== Macaca mulatta CD200 OX-2 membrane glycoprotein ==

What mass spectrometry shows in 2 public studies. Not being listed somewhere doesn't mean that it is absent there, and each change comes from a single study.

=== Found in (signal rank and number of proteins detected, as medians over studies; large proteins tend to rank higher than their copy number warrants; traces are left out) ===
hypothalamus | rank 270 of 6100 (1 study)
superior temporal gyrus | rank 320 of 6000 (1 study)
frontal pole | rank 340 of 6000 (1 study)
supramarginal gyrus | rank 350 of 6200 (1 study)
pituitary gland | rank 860 of 7200 (1 study)
ovary | rank 920 of 4400 (1 study)
hippocampus | rank 1100 of 5800 (1 study)
dorsolateral prefrontal cortex | rank 470 of 1100 (1 study)
fallopian tube | rank 1200 of 6400 (1 study)
aortic arch | rank 1100 of 4800 (1 study)
entorhinal cortex | rank 570 of 1300 (1 study)
carotid artery | rank 1100 of 4500 (1 study)
primary visual cortex | rank 610 of 1200 (1 study)
femoral artery | rank 1100 of 3500 (1 study)
femoral vein | rank 1200 of 3300 (1 study)
uterus | rank 1500 of 4800 (1 study)
ileocecum | rank 1900 of 5300 (1 study)
thymus | rank 2300 of 6800 (1 study)
lung | rank 2400 of 6200 (1 study)
thyroid gland | rank 2600 of 5000 (1 study)
cecum | rank 3100 of 6500 (1 study)
spleen | rank 3100 of 6400 (1 study)
adrenal gland | rank 3400 of 7100 (1 study)